LOC100192462 (Aspartyl protease AED3) in Zea mays

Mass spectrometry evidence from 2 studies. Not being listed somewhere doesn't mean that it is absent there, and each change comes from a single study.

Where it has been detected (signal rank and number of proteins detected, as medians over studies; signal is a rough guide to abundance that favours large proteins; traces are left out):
* leaf [no. 33 of 1500 (1 study)]
* root [no. 650 of 1000 (1 study)]

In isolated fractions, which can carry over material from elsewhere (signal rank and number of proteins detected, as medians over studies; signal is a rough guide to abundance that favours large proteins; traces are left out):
* leaf, depleted of abundant proteins [no. 170 of 2100 (1 study)]

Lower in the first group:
* PEG osmotic stress vs control in tolerant line — leaves of popcorn maize seedlings of the osmotic-tolerant inbred line 1824-2 — 3.5x (n=3)
* PEG osmotic stress vs control in sensitive line — leaves of popcorn maize seedlings of the osmotic-sensitive inbred line 1877-3 — 3.9x (n=3)